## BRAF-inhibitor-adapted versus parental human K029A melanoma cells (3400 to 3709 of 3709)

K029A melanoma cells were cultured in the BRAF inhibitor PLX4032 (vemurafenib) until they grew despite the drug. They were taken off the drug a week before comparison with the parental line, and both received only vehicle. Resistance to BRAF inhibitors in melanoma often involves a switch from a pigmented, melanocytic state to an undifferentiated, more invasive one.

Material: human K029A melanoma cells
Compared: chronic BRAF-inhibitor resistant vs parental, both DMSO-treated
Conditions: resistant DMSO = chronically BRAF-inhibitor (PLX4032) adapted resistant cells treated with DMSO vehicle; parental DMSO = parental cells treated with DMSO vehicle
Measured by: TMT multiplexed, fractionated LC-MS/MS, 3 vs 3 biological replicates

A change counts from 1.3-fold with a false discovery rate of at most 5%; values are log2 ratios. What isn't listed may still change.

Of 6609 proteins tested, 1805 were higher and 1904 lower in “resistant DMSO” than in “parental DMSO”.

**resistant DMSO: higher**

| Gene | Protein name | Log2 ratio | Same direction in |
| --- | --- | --- | --- |
| SMAP2 | Stromal membrane-associated protein 2 | +0.4 | 3/3 |
| GNA11 | Guanine nucleotide-binding protein subunit alpha-11 | +0.4 | 3/3 |
| RCCD1 | RCC1 domain-containing protein 1 | +0.4 | 3/3 |
| SMC6 | Structural maintenance of chromosomes protein 6 | +0.4 | 3/3 |
| TWNK | Twinkle mtDNA helicase | +0.4 | 3/3 |
| UTP3 | Something about silencing protein 10 | +0.4 | 3/3 |
| RNF31 | E3 ubiquitin-protein ligase RNF31 | +0.4 | 3/3 |
| AEN | Apoptosis-enhancing nuclease | +0.4 | 3/3 |
| ZNF217 | Zinc finger protein 217 | +0.4 | 3/3 |
| RSRC2 | Arginine/serine-rich coiled-coil protein 2 | +0.4 | 3/3 |
| RPRD1B | Regulation of nuclear pre-mRNA domain-containing protein 1B | +0.4 | 3/3 |
| SF3B2 | Splicing factor 3B subunit 2 | +0.4 | 3/3 |
| NUDT12 | NAD-capped RNA hydrolase NUDT12 | +0.4 | 3/3 |
| CENPE | Centromere-associated protein E | +0.4 | 3/3 |
| VIPAS39 | Spermatogenesis-defective protein 39 homolog | +0.4 | 3/3 |
| SART1 | U4/U6.U5 tri-snRNP-associated protein 1 | +0.4 | 3/3 |
| UBA6 | Ubiquitin-like modifier-activating enzyme 6 | +0.4 | 3/3 |
| MTHFS | 5-formyltetrahydrofolate cyclo-ligase | +0.4 | 3/3 |
| DDX21 | Nucleolar RNA helicase 2 | +0.4 | 3/3 |
| NUBP2 | Cytosolic Fe-S cluster assembly factor NUBP2 | +0.4 | 3/3 |
| ABRAXAS2 | BRISC complex subunit Abraxas 2 | +0.4 | 3/3 |
| DBNL | Drebrin-like protein | +0.4 | 3/3 |
| PGAM1 | Phosphoglycerate mutase 1 | +0.4 | 3/3 |
| TEX10 | Testis-expressed protein 10 | +0.4 | 3/3 |
| DDX3X | ATP-dependent RNA helicase DDX3X | +0.4 | 3/3 |
| EDRF1 | Erythroid differentiation-related factor 1 | +0.4 | 3/3 |
| DPM1 | Dolichol-phosphate mannosyltransferase subunit 1 | +0.4 | 3/3 |
| EDEM3 | ER degradation-enhancing alpha-mannosidase-like protein 3 | +0.4 | 3/3 |
| PSMA5 | Proteasome subunit alpha type-5 | +0.4 | 3/3 |
| LGALS8 | Galectin-8 | +0.4 | 3/3 |
| UCHL5 | Ubiquitin carboxyl-terminal hydrolase | +0.4 | 3/3 |
| ISY1 | Pre-mRNA-splicing factor ISY1 homolog | +0.4 | 3/3 |
| RPSA | 40S ribosomal protein SA | +0.4 | 3/3 |
| TK1 | Thymidine kinase | +0.4 | 3/3 |
| FKBP3 | Peptidyl-prolyl cis-trans isomerase FKBP3 | +0.4 | 3/3 |
| LRCH2 | Leucine-rich repeat and calponin homology domain-containing protein 2 | +0.4 | 3/3 |
| PGAM5 | Serine/threonine-protein phosphatase PGAM5, mitochondrial | +0.4 | 3/3 |
| TCOF1 | Treacle protein | +0.4 | 3/3 |
| B3GALT6 | Beta-1,3-galactosyltransferase 6 | +0.4 | 3/3 |
| FAM234A | Protein FAM234A | +0.4 | 3/3 |
| WDR19 | WD repeat-containing protein 19 | +0.4 | 3/3 |
| WDCP | WD repeat and coiled-coil-containing protein | +0.4 | 3/3 |
| IRF2BP2 | Interferon regulatory factor 2-binding protein 2 | +0.4 | 3/3 |
| RIGI | Antiviral innate immune response receptor RIG-I | +0.4 | 3/3 |
| PRMT1 | Protein arginine N-methyltransferase 1 | +0.4 | 3/3 |
| PACSIN3 | Protein kinase C and casein kinase substrate in neurons protein 3 | +0.4 | 3/3 |
| CHD8 | Chromodomain-helicase-DNA-binding protein 8 | +0.4 | 3/3 |
| DNAJA1 | DnaJ homolog subfamily A member 1 | +0.4 | 3/3 |
| UTP25 | U3 small nucleolar RNA-associated protein 25 homolog | +0.4 | 3/3 |
| POLL | DNA polymerase lambda | +0.4 | 3/3 |
| MCTS1 | Malignant T-cell-amplified sequence 1 | +0.4 | 3/3 |
| STRAP | Serine-threonine kinase receptor-associated protein | +0.4 | 3/3 |
| IGF2BP2 | Insulin-like growth factor 2 mRNA-binding protein 2 | +0.4 | 3/3 |
| PRORP | Mitochondrial ribonuclease P catalytic subunit | +0.4 | 3/3 |
| DAPK3 | Death-associated protein kinase 3 | +0.4 | 3/3 |
| GPATCH1 | G patch domain-containing protein 1 | +0.4 | 3/3 |
| MTF2 | Metal-response element-binding transcription factor 2 | +0.4 | 3/3 |
| RPS6KA1 | Ribosomal protein S6 kinase alpha-1 | +0.4 | 3/3 |
| HSF1 | Heat shock factor protein 1 | +0.4 | 3/3 |
| EIF2S3 | Eukaryotic translation initiation factor 2 subunit 3 | +0.4 | 3/3 |
| TMEM126A | Transmembrane protein 126A | +0.4 | 3/3 |
| LOXL4 | Lysyl oxidase homolog 4 | +0.4 | 3/3 |
| NEDD8-MDP1 | NEDD8-MDP1 readthrough | +0.4 | 3/3 |
| DYNC2I2 | Cytoplasmic dynein 2 intermediate chain 2 | +0.4 | 3/3 |
| PSMF1 | Proteasome inhibitor PI31 subunit | +0.4 | 3/3 |
| EIF4E | Eukaryotic translation initiation factor 4E | +0.4 | 3/3 |
| ARCN1 | Archain 1, isoform CRA_a | +0.4 | 3/3 |
| UIMC1 | BRCA1-A complex subunit RAP80 | +0.4 | 3/3 |
| MED7 | Mediator of RNA polymerase II transcription subunit 7 | +0.4 | 3/3 |
| SRA1 | Steroid receptor RNA activator 1 | +0.4 | 3/3 |
| PHC2 | Polyhomeotic-like protein 2 | +0.4 | 3/3 |
| SNX29 | Sorting nexin-29 | +0.4 | 3/3 |
| NPEPL1 | Probable aminopeptidase NPEPL1 | +0.4 | 3/3 |
| BAG5 | BAG family molecular chaperone regulator 5 | +0.4 | 3/3 |
| TOE1 | Target of EGR1 protein 1 | +0.4 | 3/3 |
| RPS20 | Small ribosomal subunit protein uS10 | +0.4 | 3/3 |
| RPS24 | Small ribosomal subunit protein eS24 | +0.4 | 3/3 |
| CDC20 | Cell division cycle protein 20 homolog | +0.4 | 3/3 |
| SGPP1 | Sphingosine-1-phosphate phosphatase 1 | +0.4 | 3/3 |
| PUS1 | Pseudouridylate synthase 1 homolog | +0.4 | 3/3 |
| DLGAP5 | Disks large-associated protein 5 | +0.4 | 3/3 |
| GPHN | Gephyrin | +0.4 | 3/3 |
| SORBS3 | Vinexin | +0.4 | 3/3 |
| PSMA6 | Proteasome subunit alpha type | +0.4 | 3/3 |
| CWF19L2 | CWF19-like protein 2 | +0.4 | 3/3 |
| PSMD7 | 26S proteasome non-ATPase regulatory subunit 7 | +0.4 | 3/3 |
| DDX46 | Probable ATP-dependent RNA helicase DDX46 | +0.4 | 3/3 |
| PLOD2 | Procollagen-lysine,2-oxoglutarate 5-dioxygenase 2 | +0.4 | 3/3 |
| RRM2B | Ribonucleoside-diphosphate reductase subunit M2 B | +0.4 | 3/3 |
| CELF1 | CUG triplet repeat, RNA binding protein 1, isoform CRA_c | +0.4 | 3/3 |
| PDCD2 | Programmed cell death protein 2 | +0.4 | 3/3 |
| CPNE3 | Copine-3 | +0.4 | 3/3 |
| MACROD1 | ADP-ribose glycohydrolase MACROD1 | +0.4 | 3/3 |
| CCNT1 | Cyclin-T1 | +0.4 | 3/3 |
| ECD | Protein ecdysoneless homolog | +0.4 | 3/3 |
| CCDC86 | Coiled-coil domain-containing protein 86 | +0.4 | 3/3 |
| HARS2 | Probable histidine--tRNA ligase, mitochondrial | +0.4 | 3/3 |
| GLYR1 | Cytokine-like nuclear factor N-PAC | +0.4 | 3/3 |
| NCEH1 | Neutral cholesterol ester hydrolase 1 | +0.4 | 3/3 |
| RAI1 | Retinoic acid-induced protein 1 | +0.4 | 3/3 |
| DSN1 | Kinetochore-associated protein DSN1 homolog | +0.4 | 3/3 |
| PSME4 | Proteasome activator complex subunit 4 | +0.4 | 3/3 |
| WDR74 | WD repeat-containing protein 74 | +0.4 | 3/3 |
| RPS9 | 40S ribosomal protein S9 | +0.4 | 3/3 |
| PPA2 | Inorganic pyrophosphatase 2, mitochondrial | +0.4 | 3/3 |
| NRDC | Nardilysin | +0.4 | 3/3 |

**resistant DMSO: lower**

| Gene | Protein name | Log2 ratio | Same direction in |
| --- | --- | --- | --- |
| ACAD10 | Acyl-CoA dehydrogenase family member 10 | -0.5 | 3/3 |
| CANX | Calnexin | -0.5 | 3/3 |
| COG6 | Conserved oligomeric Golgi complex subunit 6 | -0.5 | 3/3 |
| MCAT | Malonyl-CoA-acyl carrier protein transacylase, mitochondrial | -0.5 | 3/3 |
| ARPC3 | Actin-related protein 2/3 complex subunit 3 | -0.5 | 3/3 |
| ARHGDIA | Rho GDP-dissociation inhibitor 1 | -0.5 | 3/3 |
| XRCC6 | X-ray repair cross-complementing protein 6 | -0.5 | 3/3 |
| ACBD3 | Golgi resident protein GCP60 | -0.5 | 3/3 |
| FBXO3 | F-box only protein 3 | -0.5 | 3/3 |
| FMR1 | Fragile X messenger ribonucleoprotein 1 | -0.5 | 3/3 |
| MECR | Enoyl-[acyl-carrier-protein] reductase, mitochondrial | -0.5 | 3/3 |
| RETREG3 | Reticulophagy regulator 3 | -0.4 | 3/3 |
| NIF3L1 | NIF3-like protein 1 | -0.4 | 3/3 |
| FIG4 | Polyphosphoinositide phosphatase | -0.4 | 3/3 |
| HK1 | Hexokinase-1 | -0.4 | 3/3 |
| PEX16 | Peroxisomal membrane protein PEX16 | -0.4 | 3/3 |
| TEFM | Transcription elongation factor, mitochondrial | -0.4 | 3/3 |
| MPP2 | MAGUK p55 subfamily member 2 | -0.4 | 3/3 |
| VARS1 | Valine--tRNA ligase | -0.4 | 3/3 |
| ZNF654 | Zinc finger protein 654 | -0.4 | 3/3 |
| MYCBP2 | E3 ubiquitin-protein ligase MYCBP2 | -0.4 | 3/3 |
| ARID1B | AT-rich interactive domain-containing protein 1B | -0.4 | 3/3 |
| GXYLT1 | Glucoside xylosyltransferase 1 | -0.4 | 3/3 |
| AEBP2 | Zinc finger protein AEBP2 | -0.4 | 3/3 |
| IPO7 | Importin-7 | -0.4 | 3/3 |
| SKIC3 | Superkiller complex protein 3 | -0.4 | 3/3 |
| VRK3 | Serine/threonine-protein kinase VRK3 | -0.4 | 3/3 |
| HSPD1 | 60 kDa heat shock protein, mitochondrial | -0.4 | 3/3 |
| FABP7 | Fatty acid-binding protein, brain | -0.4 | 3/3 |
| ACP1 | Low molecular weight phosphotyrosine protein phosphatase | -0.4 | 3/3 |
| LANCL1 | Glutathione S-transferase LANCL1 | -0.4 | 3/3 |
| DYNC1I1 | Cytoplasmic dynein 1 intermediate chain 1 | -0.4 | 3/3 |
| SNX3 | Sorting nexin-3 | -0.4 | 3/3 |
| ARPC4-TTLL3 | Protein ARPC4-TTLL3 | -0.4 | 3/3 |
| TBC1D17 | TBC1 domain family member 17 | -0.4 | 3/3 |
| SFXN4 | Sideroflexin-4 | -0.4 | 3/3 |
| SUGP2 | SURP and G-patch domain-containing protein 2 | -0.4 | 3/3 |
| ZNF644 | Zinc finger protein 644 | -0.4 | 3/3 |
| UBXN4 | UBX domain-containing protein 4 | -0.4 | 3/3 |
| TXNRD1 | Thioredoxin reductase 1, cytoplasmic | -0.4 | 3/3 |
| ERO1B | ERO1-like protein beta | -0.4 | 3/3 |
| SNX25 | Sorting nexin-25 | -0.4 | 3/3 |
| SP3 | Transcription factor Sp3 | -0.4 | 3/3 |
| CUX1 | Homeobox protein cut-like 1 | -0.4 | 3/3 |
| ANP32A | Acidic leucine-rich nuclear phosphoprotein 32 family member A | -0.4 | 3/3 |
| PFKFB3 | 6-phosphofructo-2-kinase/fructose-2,6-bisphosphatase 3 | -0.4 | 3/3 |
| ARPC2 | Actin-related protein 2/3 complex subunit 2 | -0.4 | 3/3 |
| GNB4 | Guanine nucleotide-binding protein subunit beta-4 | -0.4 | 3/3 |
| GATAD2A | Transcriptional repressor p66-alpha | -0.4 | 3/3 |
| DDOST | Dolichyl-diphosphooligosaccharide--protein glycosyltransferase 48 kDa subunit | -0.4 | 3/3 |
| PGRMC1 | Membrane-associated progesterone receptor component 1 | -0.4 | 3/3 |
| GUF1 | Translation factor GUF1, mitochondrial | -0.4 | 3/3 |
| RIF1 | Telomere-associated protein RIF1 | -0.4 | 3/3 |
| LAMP1 | Lysosome-associated membrane glycoprotein 1 | -0.4 | 3/3 |
| MGAT5 | Alpha-1,6-mannosylglycoprotein 6-beta-N-acetylglucosaminyltransferase A | -0.4 | 3/3 |
| PSAT1 | Phosphoserine aminotransferase | -0.4 | 3/3 |
| DXO | Decapping and exoribonuclease protein | -0.4 | 3/3 |
| EIF4G2 | Eukaryotic translation initiation factor 4 gamma 2 | -0.4 | 3/3 |
| MAP3K6 | Mitogen-activated protein kinase kinase kinase 6 | -0.4 | 3/3 |
| CDC42 | Cell division control protein 42 homolog | -0.4 | 3/3 |
| UQCRC1 | Cytochrome b-c1 complex subunit 1, mitochondrial | -0.4 | 3/3 |
| MTFP1 | Mitochondrial fission process protein 1 | -0.4 | 3/3 |
| SPART | Spartin | -0.4 | 3/3 |
| GHITM | Growth hormone-inducible transmembrane protein | -0.4 | 3/3 |
| BRD2 | Bromodomain-containing protein 2 | -0.4 | 3/3 |
| PNKD | Probable thioesterase PNKD | -0.4 | 3/3 |
| PI4K2A | Phosphatidylinositol 4-kinase type 2-alpha | -0.4 | 3/3 |
| FLCN | Folliculin | -0.4 | 3/3 |
| TUBGCP5 | Gamma-tubulin complex component | -0.4 | 3/3 |
| TBL2 | Transducin beta-like protein 2 | -0.4 | 3/3 |
| PPP1R21 | Protein phosphatase 1 regulatory subunit 21 | -0.4 | 3/3 |
| SKIC8 | Superkiller complex protein 8 | -0.4 | 3/3 |
| MTR | Methionine synthase | -0.4 | 3/3 |
| IDH3B | Isocitrate dehydrogenase | -0.4 | 3/3 |
| TPX2 | Targeting protein for Xklp2 | -0.4 | 3/3 |
| POMGNT1 | Protein O-linked-mannose beta-1,2-N-acetylglucosaminyltransferase 1 | -0.4 | 3/3 |
| TMEM70 | Transmembrane protein 70, mitochondrial | -0.4 | 3/3 |
| FPGT | Fucose-1-phosphate guanylyltransferase | -0.4 | 3/3 |
| RAB24 | Ras-related protein Rab-24 | -0.4 | 3/3 |
| CDC27 | Cell division cycle protein 27 homolog | -0.4 | 3/3 |
| SNX1 | Sorting nexin-1 | -0.4 | 3/3 |
| TDRD3 | Tudor domain-containing protein 3 | -0.4 | 3/3 |
| UTP20 | Small subunit processome component 20 homolog | -0.4 | 3/3 |
| AAK1 | AP2-associated protein kinase 1 | -0.4 | 3/3 |
| H1-10 | Histone H1.10 | -0.4 | 3/3 |
| NIPSNAP1 | Protein NipSnap homolog 1 | -0.4 | 3/3 |
| EMC1 | ER membrane protein complex subunit 1 | -0.4 | 3/3 |
| H2AZ2 | Histone H2A.V | -0.4 | 3/3 |
| UPF2 | Regulator of nonsense transcripts 2 | -0.4 | 3/3 |
| HNRNPLL | Heterogeneous nuclear ribonucleoprotein L-like | -0.4 | 3/3 |
| ANGPTL2 | Angiopoietin-related protein 2 | -0.4 | 3/3 |
| BCAP29 | B-cell receptor-associated protein 29 | -0.4 | 3/3 |
| DTX3L | E3 ubiquitin-protein ligase DTX3L | -0.4 | 3/3 |
| KDM4A | Lysine-specific demethylase 4A | -0.4 | 3/3 |
| LDHB | L-lactate dehydrogenase B chain | -0.4 | 3/3 |
| SLC25A46 | Mitochondrial outer membrane protein SLC25A46 | -0.4 | 3/3 |
| ANKRD13C | Ankyrin repeat domain-containing protein 13C | -0.4 | 3/3 |
| MVK | Mevalonate kinase | -0.4 | 3/3 |
| RAB3GAP2 | Rab3 GTPase-activating protein non-catalytic subunit | -0.4 | 3/3 |
| GSK3B | Glycogen synthase kinase-3 beta | -0.4 | 3/3 |
| ATAD2B | ATPase family AAA domain-containing protein 2B | -0.4 | 3/3 |
| SNX14 | Sorting nexin-14 | -0.4 | 3/3 |
| USP33 | Ubiquitin carboxyl-terminal hydrolase 33 | -0.4 | 3/3 |
| EXOC2 | Exocyst complex component 2 | -0.4 | 3/3 |
| ALDH9A1 | 4-trimethylaminobutyraldehyde dehydrogenase | -0.4 | 3/3 |
| GTF2H1 | General transcription factor IIH subunit 1 | -0.4 | 3/3 |
| SSR3 | Translocon-associated protein subunit gamma | -0.4 | 3/3 |
| SLC38A1 | Sodium-coupled neutral amino acid transporter 1 | -0.4 | 3/3 |
| XRCC1 | DNA repair protein XRCC1 | -0.4 | 3/3 |
| KATNBL1 | KATNB1-like protein 1 | -0.4 | 3/3 |
| CTSL | Procathepsin L | -0.4 | 3/3 |
| DARS1 | Aspartate--tRNA ligase, cytoplasmic | -0.4 | 3/3 |
| ATG4B | Cysteine protease ATG4B | -0.4 | 3/3 |
| CORO1B | Coronin-1B | -0.4 | 3/3 |
| CEP78 | Centrosomal protein of 78 kDa | -0.4 | 3/3 |
| TKT | Transketolase | -0.4 | 3/3 |
| CHD1 | Chromodomain-helicase-DNA-binding protein 1 | -0.4 | 3/3 |
| ACAT1 | Acetyl-CoA acetyltransferase, mitochondrial | -0.4 | 3/3 |
| PLA2G15 | Lysosomal phospholipase A and acyltransferase | -0.4 | 3/3 |
| PRPSAP1 | Phosphoribosyl pyrophosphate synthase-associated protein 1 | -0.4 | 3/3 |
| AGAP3 | Arf-GAP with GTPase, ANK repeat and PH domain-containing protein 3 | -0.4 | 3/3 |
| MID1 | E3 ubiquitin-protein ligase Midline-1 | -0.4 | 3/3 |
| RDH14 | Retinol dehydrogenase 14 | -0.4 | 3/3 |
| INTS13 | Integrator complex subunit 13 | -0.4 | 3/3 |
| MANF | Mesencephalic astrocyte-derived neurotrophic factor | -0.4 | 3/3 |
| GTF2H2 | General transcription factor IIH subunit 2 | -0.4 | 3/3 |
| VPS51 | Vacuolar protein sorting-associated protein 51 homolog | -0.4 | 3/3 |
| LUC7L | Putative RNA-binding protein Luc7-like 1 | -0.4 | 3/3 |
| CHCHD3 | MICOS complex subunit | -0.4 | 3/3 |
| CALR | Calreticulin | -0.4 | 3/3 |
| PTK2 | Focal adhesion kinase 1 | -0.4 | 3/3 |
| ACTR2 | Actin-related protein 2 | -0.4 | 3/3 |
| PPP6R1 | Serine/threonine-protein phosphatase 6 regulatory subunit 1 | -0.4 | 3/3 |
| NSUN5 | 28S rRNA (cytosine-C(5))-methyltransferase | -0.4 | 3/3 |
| WDR76 | WD repeat-containing protein 76 | -0.4 | 3/3 |
| YTHDC2 | 3'-5' RNA helicase YTHDC2 | -0.4 | 3/3 |
| PCNX3 | Pecanex-like protein 3 | -0.4 | 3/3 |
| CYFIP1 | Cytoplasmic FMR1-interacting protein 1 | -0.4 | 3/3 |
| GRSF1 | G-rich sequence factor 1 | -0.4 | 3/3 |
| ASL | Argininosuccinate lyase | -0.4 | 3/3 |
| TRAPPC8 | Trafficking protein particle complex subunit 8 | -0.4 | 3/3 |
| HLTF | Helicase-like transcription factor | -0.4 | 3/3 |
| SMYD5 | Protein-lysine N-trimethyltransferase SMYD5 | -0.4 | 3/3 |
| C1orf174 | UPF0688 protein C1orf174 | -0.4 | 3/3 |
| SMG1 | Serine/threonine-protein kinase SMG1 | -0.4 | 3/3 |
| ACAD11 | Acyl-CoA dehydrogenase family member 11 | -0.4 | 3/3 |
| PDE6D | Retinal rod rhodopsin-sensitive cGMP 3',5'-cyclic phosphodiesterase subunit delta | -0.4 | 3/3 |
| ABRAXAS1 | BRCA1-A complex subunit Abraxas 1 | -0.4 | 3/3 |
| ZNF687 | Zinc finger protein 687 | -0.4 | 3/3 |
| RARS2 | Probable arginine--tRNA ligase, mitochondrial | -0.4 | 3/3 |
| STAT2 | Signal transducer and activator of transcription 2 | -0.4 | 3/3 |
| ABCD3 | ATP-binding cassette sub-family D member 3 | -0.4 | 3/3 |
| TRAPPC9 | Trafficking protein particle complex subunit 9 | -0.4 | 3/3 |
| SEC31A | Protein transport protein Sec31A | -0.4 | 3/3 |
| RSU1 | Ras suppressor protein 1 | -0.4 | 3/3 |
| ARPC5L | Actin-related protein 2/3 complex subunit 5-like protein | -0.4 | 3/3 |
| ACSF3 | Acyl-CoA synthetase family member 3, mitochondrial | -0.4 | 3/3 |
| FAM117B | Protein FAM117B | -0.4 | 3/3 |
| CUL3 | Cullin-3 | -0.4 | 3/3 |
| EEF2K | Eukaryotic elongation factor 2 kinase | -0.4 | 3/3 |
| GET3 | ATPase GET3 | -0.4 | 3/3 |
| NBEAL2 | Neurobeachin-like protein 2 | -0.4 | 3/3 |
| PAK1 | Serine/threonine-protein kinase PAK 1 | -0.4 | 3/3 |
| POLR1H | DNA-directed RNA polymerase I subunit RPA12 | -0.4 | 3/3 |
| TUBA1A | Tubulin alpha-1A chain | -0.4 | 3/3 |
| PPT1 | Palmitoyl-protein thioesterase 1 | -0.4 | 3/3 |
| ESD | S-formylglutathione hydrolase | -0.4 | 3/3 |
| HMCES | Abasic site processing protein HMCES | -0.4 | 3/3 |
| R3HCC1L | Coiled-coil domain-containing protein R3HCC1L | -0.4 | 3/3 |
| LGALS1 | Galectin-1 | -0.4 | 3/3 |
| SH3PXD2B | SH3 and PX domain-containing protein 2B | -0.4 | 3/3 |
| EIF4B | Eukaryotic translation initiation factor 4B | -0.4 | 3/3 |
| PHACTR4 | Phosphatase and actin regulator 4 | -0.4 | 3/3 |
| CABIN1 | Calcineurin-binding protein cabin-1 | -0.4 | 3/3 |
| MRPL10 | Large ribosomal subunit protein uL10m | -0.4 | 3/3 |
| CHCHD2 | Coiled-coil-helix-coiled-coil-helix domain-containing protein 2 | -0.4 | 3/3 |
| SRPK2 | SRSF protein kinase 2 | -0.4 | 3/3 |
| OLA1 | Obg-like ATPase 1 | -0.4 | 3/3 |
| EIF4G1 | Eukaryotic translation initiation factor 4 gamma 1 | -0.4 | 3/3 |
| DDX17 | Probable ATP-dependent RNA helicase DDX17 | -0.4 | 3/3 |
| GNB1 | Guanine nucleotide-binding protein G(I)/G(S)/G(T) subunit beta-1 | -0.4 | 3/3 |
| OXSM | 3-oxoacyl-[acyl-carrier-protein] synthase, mitochondrial | -0.4 | 3/3 |
| DAD1 | Dolichyl-diphosphooligosaccharide--protein glycosyltransferase subunit DAD1 | -0.4 | 3/3 |
| SLC4A2 | Anion exchange protein 2 | -0.4 | 3/3 |
| COQ5 | 2-methoxy-6-polyprenyl-1,4-benzoquinol methylase, mitochondrial | -0.4 | 3/3 |
| ZDHHC13 | Palmitoyltransferase ZDHHC13 | -0.4 | 3/3 |
| RHOT2 | Mitochondrial Rho GTPase 2 | -0.4 | 3/3 |
| DNAJC11 | DnaJ homolog subfamily C member 11 | -0.4 | 3/3 |
| TMEM181 | Transmembrane protein 181 | -0.4 | 3/3 |
| FH | Fumarate hydratase, mitochondrial | -0.4 | 3/3 |
| KIAA0319L | Dyslexia-associated protein KIAA0319-like protein | -0.4 | 3/3 |
| KYAT3 | Kynurenine--oxoglutarate transaminase 3 | -0.4 | 3/3 |
| HECTD3 | E3 ubiquitin-protein ligase HECTD3 | -0.4 | 3/3 |
| AVL9 | Late secretory pathway protein AVL9 homolog | -0.4 | 3/3 |
| DDRGK1 | DDRGK domain-containing protein 1 | -0.4 | 3/3 |
| EDF1 | Endothelial differentiation-related factor 1 | -0.4 | 3/3 |
| POP1 | Ribonucleases P/MRP protein subunit POP1 | -0.4 | 3/3 |
| MON2 | Protein MON2 homolog | -0.4 | 3/3 |
| SUPV3L1 | ATP-dependent RNA helicase SUPV3L1, mitochondrial | -0.4 | 3/3 |
| SHMT2 | Serine hydroxymethyltransferase, mitochondrial | -0.4 | 3/3 |
| GTF3C2 | General transcription factor 3C polypeptide 2 | -0.4 | 3/3 |
| TAF15 | TATA-binding protein-associated factor 2N | -0.4 | 3/3 |
| SRGAP1 | SLIT-ROBO Rho GTPase-activating protein 1 | -0.4 | 3/3 |
| FBXL20 | F-box and leucine-rich repeat protein 20, isoform CRA_a | -0.4 | 3/3 |